## Saccharomyces cerevisiae TY1B-DR3 – Transposon Ty1-DR3 Gag-Pol polyprotein [Q99231]

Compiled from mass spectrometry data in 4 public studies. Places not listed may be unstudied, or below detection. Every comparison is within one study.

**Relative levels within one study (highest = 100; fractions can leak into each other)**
• fractions of cultured cells: 100 kDa filter retentate 100, 30 kDa filter retentate 98

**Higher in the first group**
• Saccharomyces cerevisiae chemostat cultures at dilution rate 0.2 per hour; nitrogen limitation (C/N 50) vs carbon limitation: 1.3-fold (n=2)

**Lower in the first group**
• clarified lysate of Saccharomyces cerevisiae BY4742 cells from log-phase culture; desiccated and rehydrated soluble fraction vs total lysate: 2.8-fold (n=3)

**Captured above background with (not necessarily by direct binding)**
• anti-GFP pull-downs from phosphate-starved Saccharomyces cerevisiae cells; GFP-Atg11 pull-down vs GFP alone: quantified only in Atg11 with Pho81 (n=4)